## Tb927.10.3540 – DNA-directed RNA polymerase I subunit RPA31 in Trypanosoma brucei [Tb927.10.3540:mRNA-p1]

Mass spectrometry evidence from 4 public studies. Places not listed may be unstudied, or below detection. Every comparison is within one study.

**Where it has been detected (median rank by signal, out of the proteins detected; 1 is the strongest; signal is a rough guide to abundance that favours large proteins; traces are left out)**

  bloodstream form  #1600 of 3900 (1 study)
  cultured cells  #1900 of 3700 (2 studies, 1600 to 2300)

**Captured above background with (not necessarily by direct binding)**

  streptavidin pull-downs from soluble fraction of Trypanosoma brucei procyclic cells | Y14-TurboID pull-down vs parental control | quantified only in Y14 (n=2)